Protein content of descending thoracic aorta from wild-type female mice (1 to 218 of 4810)

Descending thoracic aortas were taken from 3-month-old female wild-type mice, littermates of Mustn1 knockouts, and the whole tissue was lysed and analysed by label-free data-independent mass spectrometry. The aortic wall is built mainly of vascular smooth muscle cells embedded in elastic and collagen-rich extracellular matrix, lined by endothelium and surrounded by adventitia.

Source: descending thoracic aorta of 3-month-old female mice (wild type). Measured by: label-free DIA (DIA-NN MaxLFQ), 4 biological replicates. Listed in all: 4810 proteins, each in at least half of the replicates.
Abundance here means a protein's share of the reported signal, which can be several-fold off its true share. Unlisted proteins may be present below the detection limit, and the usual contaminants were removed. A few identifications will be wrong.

Hba (Hemoglobin subunit alpha) [P01942]: 54000 ppm; Hbbt1 (Beta-globin) [A8DUK4]: 33000 ppm; H2ax (Histone H2AX) [P27661]: 30000 ppm; H2bc21 (Histone H2B type 2-E) [Q64524]: 24000 ppm; Actb (Actin, cytoplasmic 1) [P60710]: 17000 ppm; Tagln (Transgelin) [P37804]: 13000 ppm; Tpm2 (Tropomyosin beta chain) [P58774]: 13000 ppm; Alb (Albumin) [P07724]: 12000 ppm; Flna (Filamin-A) [Q8BTM8]: 12000 ppm; Vim (Vimentin) [P20152]: 11000 ppm; Tagln2 (Transgelin-2) [Q9WVA4]: 9600 ppm; Myl6 (Myosin light polypeptide 6) [Q60605]: 9300 ppm; H2bc14/H2bc9/H2bc18/… (Histone H2B type 1-M) [P10854]: 8000 ppm; Eef1a1 (Elongation factor 1-alpha 1) [P10126]: 7000 ppm; Lum (Lumican) [P51885]: 7000 ppm; Gapdh (Glyceraldehyde-3-phosphate dehydrogenase) [P16858]: 7000 ppm; Csrp1 (Cysteine and glycine-rich protein 1) [P97315]: 5800 ppm; Tpm1 (Tropomyosin alpha-1 chain) [P58771]: 5500 ppm; Ubb/Ubc/Rps27a/… (Polyubiquitin-B) [P0CG49]: 5400 ppm; H3-5/H3-3a (Histone H3.3C) [P02301]: 5200 ppm; Cnn1 (Calponin-1) [Q08091]: 5100 ppm; H4c1 (Histone H4) [P62806]: 4900 ppm; Gstm1 (Glutathione S-transferase Mu 1) [P10649]: 4800 ppm; S100a6 (Protein S100-A6) [P14069]: 4600 ppm; Cald1 (Protein Cald1) [E9QA15]: 4100 ppm; Actg2 (Actin, gamma-enteric smooth muscle) [P63268]: 4100 ppm; Ogn (Mimecan) [Q62000]: 4000 ppm; Myl9 (Myosin regulatory light polypeptide 9) [Q9CQ19]: 4000 ppm; Dstn (Destrin) [Q9R0P5]: 3800 ppm; Ppia (Peptidyl-prolyl cis-trans isomerase A) [P17742]: 3800 ppm.
Hspa8 (Heat shock cognate 71 kDa protein) [P63017]: 3700 ppm; Bgn (Biglycan) [P28653]: 3500 ppm; Fbln5 (Fibulin-5) [Q9WVH9]: 3300 ppm; Fhl1 (Four and a half LIM domains protein 1) [P97447]: 3100 ppm; Dcn (Decorin) [P28654]: 3100 ppm; H1-4 (Histone H1.4) [P43274]: 3000 ppm; Ahnak (Protein Ahnak) [E9Q616]: 3000 ppm; Fabp4 (Fatty acid-binding protein, adipocyte) [P04117]: 3000 ppm; Ywhae (14-3-3 protein epsilon) [P62259]: 2900 ppm; Anxa5 (Annexin A5) [P48036]: 2900 ppm; Atp5f1b (ATP synthase F(1) complex catalytic subunit beta, mitochondrial) [P56480]: 2800 ppm; Ywhaz (14-3-3 protein zeta/delta) [P63101]: 2700 ppm; Tuba1c (Tubulin alpha-1C chain) [P68373]: 2700 ppm; Tmsb4x (Thymosin beta-4) [P20065]: 2600 ppm; Vcl (Vinculin) [Q64727]: 2600 ppm; H1-2 (Histone H1.2) [P15864]: 2600 ppm; Prelp (Prolargin) [Q9JK53]: 2500 ppm; Sod1 (Superoxide dismutase [Cu-Zn]) [P08228]: 2300 ppm; Lmna (Prelamin-A/C) [P48678]: 2300 ppm; Lpp (Lipoma-preferred partner homolog) [Q8BFW7]: 2200 ppm; Aco2 (Aconitate hydratase, mitochondrial) [Q99KI0]: 2200 ppm; Slc25a4 (ADP/ATP translocase 1) [P48962]: 2200 ppm; Cav1 (Caveolin-1) [P49817]: 2200 ppm; Lgals1 (Galectin-1) [P16045]: 2100 ppm; Anxa2 (Annexin A2) [P07356]: 2100 ppm; Hsp90ab1 (Heat shock protein HSP 90-beta) [P11499]: 2000 ppm; Cavin1 (Caveolae-associated protein 1) [O54724]: 2000 ppm; Ywhag (14-3-3 protein gamma) [P61982]: 2000 ppm; Aoc3 (Amine oxidase [copper-containing] 3) [O70423]: 2000 ppm; Pdia3 (Protein disulfide-isomerase A3) [P27773]: 1900 ppm.
Flnb (Filamin-B) [Q80X90]: 1900 ppm; Tubb4b (Tubulin beta-4B chain) [P68372]: 1800 ppm; Tf (Serotransferrin) [Q921I1]: 1800 ppm; Cox5a (Cytochrome c oxidase subunit 5A, mitochondrial) [P12787]: 1700 ppm; Mdh1 (Malate dehydrogenase, cytoplasmic) [P14152]: 1700 ppm; Arhgdia (Rho GDP-dissociation inhibitor 1) [Q99PT1]: 1700 ppm; Dpysl2 (Dihydropyrimidinase-related protein 2) [O08553]: 1600 ppm; Prdx1 (Peroxiredoxin-1) [P35700]: 1600 ppm; Ehd2 (EH domain-containing protein 2) [Q8BH64]: 1600 ppm; Aldh2 (Aldehyde dehydrogenase, mitochondrial) [P47738]: 1600 ppm; Mtco2 (Cytochrome c oxidase subunit 2) [P00405]: 1600 ppm; Txn (Thioredoxin) [P10639]: 1600 ppm; Cox6b1 (Cytochrome c oxidase subunit 6B1) [P56391]: 1600 ppm; Rap1b (Ras-related protein Rap-1b) [Q99JI6]: 1500 ppm; Ppl (Periplakin) [Q9R269]: 1500 ppm; Fkbp1a (Peptidyl-prolyl cis-trans isomerase FKBP1A) [P26883]: 1500 ppm; Fblim1 (Filamin-binding LIM protein 1) [Q71FD7]: 1500 ppm; Ltbp4 (Latent-transforming growth factor beta-binding protein 4) [Q8K4G1]: 1400 ppm; Ldha (L-lactate dehydrogenase A chain) [P06151]: 1400 ppm; Mdh2 (Malate dehydrogenase, mitochondrial) [P08249]: 1400 ppm; Msn (Moesin) [P26041]: 1400 ppm; Atp5f1a (ATP synthase F(1) complex subunit alpha, mitochondrial) [Q03265]: 1400 ppm; Calm1 (Calmodulin) [P62204]: 1400 ppm; S100a11 (Protein S100-A11) [P50543]: 1400 ppm; Fasn (Fatty acid synthase) [P19096]: 1400 ppm; H1-5 (Histone H1.5) [P43276]: 1400 ppm; Anxa6 (Annexin A6) [P14824]: 1300 ppm; Pkm (Pyruvate kinase PKM) [P52480]: 1300 ppm; Nme1 (Nucleoside diphosphate kinase A) [P15532]: 1300 ppm; Hnrnpa3 (Heterogeneous nuclear ribonucleoprotein A3) [Q8BG05]: 1300 ppm.
Myh11 (Myosin-11) [O08638]: 1300 ppm; Acaa2 (3-ketoacyl-CoA thiolase, mitochondrial) [Q8BWT1]: 1300 ppm; Hspa5 (Endoplasmic reticulum chaperone BiP) [P20029]: 1300 ppm; Actn1 (Alpha-actinin-1) [Q7TPR4]: 1300 ppm; Eno1 (Alpha-enolase) [P17182]: 1300 ppm; Icam1 (Intercellular adhesion molecule 1) [P13597]: 1300 ppm; Etfb (Electron transfer flavoprotein subunit beta) [Q9DCW4]: 1300 ppm; S100a10 (Protein S100-A10) [P08207]: 1300 ppm; Pfn1 (Profilin-1) [P62962]: 1300 ppm; Zyx (Zyxin) [Q62523]: 1200 ppm; Col1a1 (Collagen alpha-1(I) chain) [P11087]: 1200 ppm; Aldoa (Fructose-bisphosphate aldolase A) [P05064]: 1200 ppm; Cd99 (CD99 antigen) [Q8VCN6]: 1200 ppm; Entpd2 (Ectonucleoside triphosphate diphosphohydrolase 2) [O55026]: 1200 ppm; Cbr2 (Carbonyl reductase [NADPH] 2) [P08074]: 1200 ppm; Pdlim1 (PDZ and LIM domain protein 1) [O70400]: 1200 ppm; Prdx4 (Peroxiredoxin-4) [O08807]: 1100 ppm; Cox5b (Cytochrome c oxidase subunit 5B, mitochondrial) [P19536]: 1100 ppm; Prdx2 (Peroxiredoxin-2) [Q61171]: 1100 ppm; Gstp1 (Glutathione S-transferase P 1) [P19157]: 1100 ppm; Cox4i1 (Cytochrome c oxidase subunit 4 isoform 1, mitochondrial) [P19783]: 1100 ppm; Pdha1 (Pyruvate dehydrogenase E1 component subunit alpha, somatic form, mitochondrial) [P35486]: 1100 ppm; Tpi1 (Triosephosphate isomerase) [P17751]: 1100 ppm; Crip1 (Cysteine-rich protein 1) [P63254]: 1000 ppm; Dpysl3 (Dihydropyrimidinase-related protein 3) [Q62188]: 1000 ppm; Csrp2 (Cysteine and glycine-rich protein 2) [P97314]: 1000 ppm; Hnrnpa2b1 (Heterogeneous nuclear ribonucleoproteins A2/B1) [O88569]: 1000 ppm; Calr (Calreticulin) [P14211]: 1000 ppm; Hsp90b1 (Endoplasmin) [P08113]: 1000 ppm; Hadhb (Trifunctional enzyme subunit beta, mitochondrial) [Q99JY0]: 990 ppm.
Pc (Pyruvate carboxylase, mitochondrial) [Q05920]: 980 ppm; Dlst (Dihydrolipoyllysine-residue succinyltransferase component of 2-oxoglutarate dehydrogenase complex, mitochondrial) [Q9D2G2]: 960 ppm; Ckb (Creatine kinase B-type) [Q04447]: 960 ppm; Serpinh1 (Serpin H1) [P19324]: 960 ppm; Ucp1 (Mitochondrial brown fat uncoupling protein 1) [P12242]: 960 ppm; Pdlim7 (PDZ and LIM domain protein 7) [Q3TJD7]: 950 ppm; Cyb5a (Cytochrome b5) [P56395]: 940 ppm; Dlat (Dihydrolipoyllysine-residue acetyltransferase component of pyruvate dehydrogenase complex, mitochondrial) [Q8BMF4]: 930 ppm; Cfl1 (Cofilin-1) [P18760]: 930 ppm; Tkt (Transketolase) [P40142]: 920 ppm; Idh3a (Isocitrate dehydrogenase [NAD] subunit alpha, mitochondrial) [Q9D6R2]: 920 ppm; Tgfb1i1 (Transforming growth factor beta-1-induced transcript 1 protein) [Q62219]: 910 ppm; Ptms (Parathymosin) [Q9D0J8]: 900 ppm; H2bc26 (Histone H2B type 3-B) [Q8CGP0]: 900 ppm; Gsn (Gelsolin) [P13020]: 890 ppm; Cox6c (Cytochrome c oxidase subunit 6C) [Q9CPQ1]: 880 ppm; Apoa1 (Apolipoprotein A-I) [Q00623]: 870 ppm; Fh (Fumarate hydratase, mitochondrial) [P97807]: 860 ppm; Col18a1 (Collagen alpha-1(XVIII) chain) [P39061]: 860 ppm; Hadh (Hydroxyacyl-coenzyme A dehydrogenase, mitochondrial) [Q61425]: 860 ppm; Sod3 (Extracellular superoxide dismutase [Cu-Zn]) [O09164]: 860 ppm; Tns1 (Isoform of E9Q0S6, Protein Tns1) [A0A087WQS0]: 860 ppm; Cs (Citrate synthase, mitochondrial) [Q9CZU6]: 850 ppm; Wdr1 (WD repeat-containing protein 1) [O88342]: 840 ppm; Ywhaq (14-3-3 protein theta) [P68254]: 840 ppm; Mfap4 (Microfibril-associated glycoprotein 4) [Q9D1H9]: 830 ppm; Rab8b (Ras-related protein Rab-8B) [P61028]: 820 ppm; Decr1 (2,4-dienoyl-CoA reductase [(3E)-enoyl-CoA-producing], mitochondrial) [Q9CQ62]: 810 ppm; Fmo2 (Dimethylaniline monooxygenase [N-oxide-forming] 2) [Q8K2I3]: 810 ppm; Col14a1 (Collagen alpha-1(XIV) chain) [Q80X19]: 800 ppm.
Serpina1d (Alpha-1-antitrypsin 1-4) [Q00897]: 800 ppm; Cap1 (Adenylyl cyclase-associated protein 1) [P40124]: 790 ppm; Smtn (Smoothelin) [Q921U8]: 790 ppm; Rsu1 (Ras suppressor protein 1) [Q01730]: 780 ppm; Tpm3 (Tropomyosin alpha-3 chain) [P21107]: 780 ppm; Ahnak2 (Isoform of E9PYB0, Protein Ahnak2) [F7DBB3]: 770 ppm; Gna13 (Guanine nucleotide-binding protein subunit alpha-13) [P27601]: 770 ppm; Igfbp7 (Insulin-like growth factor-binding protein 7) [Q61581]: 770 ppm; Ca2 (Carbonic anhydrase 2) [P00920]: 770 ppm; Tln1 (Talin-1) [P26039]: 760 ppm; Lmcd1 (LIM and cysteine-rich domains protein 1) [Q8VEE1]: 760 ppm; Dbi (Acyl-CoA-binding protein) [P31786]: 760 ppm; Adipoq (Adiponectin) [Q60994]: 760 ppm; Etfa (Electron transfer flavoprotein subunit alpha, mitochondrial) [Q99LC5]: 760 ppm; Uqcrc1 (Cytochrome b-c1 complex subunit 1, mitochondrial) [Q9CZ13]: 750 ppm; Cycs (Cytochrome c, somatic) [P62897]: 750 ppm; Cyb5r3 (NADH-cytochrome b5 reductase 3) [Q9DCN2]: 740 ppm; Hmgb1 (High mobility group protein B1) [P63158]: 740 ppm; Eif5a (Eukaryotic translation initiation factor 5A-1) [P63242]: 740 ppm; Pls3 (Plastin-3) [Q99K51]: 730 ppm; Ptgis (Prostacyclin synthase) [O35074]: 730 ppm; Pebp1 (Phosphatidylethanolamine-binding protein 1) [P70296]: 730 ppm; Mylk (Myosin light chain kinase, smooth muscle) [Q6PDN3]: 730 ppm; Rbp1 (Retinol-binding protein 1) [Q00915]: 730 ppm; Col1a2 (Collagen alpha-2(I) chain) [Q01149]: 720 ppm; Atp5pd (ATP synthase peripheral stalk subunit d, mitochondrial) [Q9DCX2]: 720 ppm; Hspb1 (Heat shock protein beta-1) [P14602]: 720 ppm; Akr1b1 (Aldo-keto reductase family 1 member B1) [P45376]: 720 ppm; Anxa1 (Annexin A1) [P10107]: 710 ppm; Ca3 (Carbonic anhydrase 3) [P16015]: 710 ppm.
Acadl (Long-chain specific acyl-CoA dehydrogenase, mitochondrial) [P51174]: 710 ppm; Rras (Ras-related protein R-Ras) [P10833]: 700 ppm; Cdc42 (Cell division control protein 42 homolog) [P60766]: 700 ppm; Suclg1 (Succinate--CoA ligase [ADP/GDP-forming] subunit alpha, mitochondrial) [Q9WUM5]: 690 ppm; Slc4a1 (Band 3 anion transport protein) [P04919]: 680 ppm; Hmgn2 (Non-histone chromosomal protein HMG-17) [P09602]: 680 ppm; Cavin3 (Caveolae-associated protein 3) [Q91VJ2]: 680 ppm; Tubb5 (Tubulin beta-5 chain) [P99024]: 680 ppm; Srrm2 (Serine/arginine repetitive matrix protein 2) [Q8BTI8]: 670 ppm; Nup85 (Nuclear pore complex protein Nup85) [Q8R480]: 670 ppm; H1-0 (Histone H1.0) [P10922]: 660 ppm; Hspe1 (10 kDa heat shock protein, mitochondrial) [Q64433]: 660 ppm; Gpd1 (Glycerol-3-phosphate dehydrogenase [NAD(+)], cytoplasmic) [P13707]: 660 ppm; Acadm (Medium-chain specific acyl-CoA dehydrogenase, mitochondrial) [P45952]: 660 ppm; Serpinc1 (Antithrombin-III) [P32261]: 660 ppm; Tspo (Translocator protein) [P50637]: 650 ppm; Gstm2 (Glutathione S-transferase Mu 2) [P15626]: 650 ppm; Gpi (Glucose-6-phosphate isomerase) [P06745]: 650 ppm; Actr3 (Actin-related protein 3) [Q99JY9]: 640 ppm; Aspn (Asporin) [Q99MQ4]: 640 ppm; Serpina1c (Alpha-1-antitrypsin 1-3) [Q00896]: 630 ppm; Pdhb (Pyruvate dehydrogenase E1 component subunit beta, mitochondrial) [Q9D051]: 630 ppm; Pgam1 (Phosphoglycerate mutase 1) [Q9DBJ1]: 630 ppm; Dld (Dihydrolipoyl dehydrogenase, mitochondrial) [O08749]: 620 ppm; Hspg2 (Basement membrane-specific heparan sulfate proteoglycan core protein) [Q05793]: 620 ppm; Actn4 (Alpha-actinin-4) [P57780]: 610 ppm; Nme2 (Nucleoside diphosphate kinase B) [Q01768]: 610 ppm; Afg3l2 (Mitochondrial inner membrane m-AAA protease component AFG3L2) [Q8JZQ2]: 610 ppm; Acat1 (Acetyl-CoA acetyltransferase, mitochondrial) [Q8QZT1]: 610 ppm; Apoa2 (Apolipoprotein A-II) [P09813]: 610 ppm.
Sptan1 (Spectrin alpha chain, non-erythrocytic 1) [P16546]: 600 ppm; P4hb (Protein disulfide-isomerase) [P09103]: 600 ppm; Ces1d (Carboxylesterase 1D) [Q8VCT4]: 600 ppm; Prdx3 (Thioredoxin-dependent peroxide reductase, mitochondrial) [P20108]: 600 ppm; Ndufa4 (Cytochrome c oxidase subunit NDUFA4) [Q62425]: 600 ppm; Hadha (Trifunctional enzyme subunit alpha, mitochondrial) [Q8BMS1]: 590 ppm; Mif (Macrophage migration inhibitory factor) [P34884]: 590 ppm; Pgm5 (Phosphoglucomutase-like protein 5) [Q8BZF8]: 580 ppm.

Smooth muscle contractile proteins such as transgelin, calponin-1, caldesmon, myosin light chain 9 and enteric gamma-actin rank high, together with matrix proteoglycans and fibulin-5 (lumican, mimecan, biglycan, decorin). Haemoglobin chains and albumin come from blood retained in the vessel. Adipocyte fatty acid-binding protein may come from residual perivascular fat or from endothelial cells.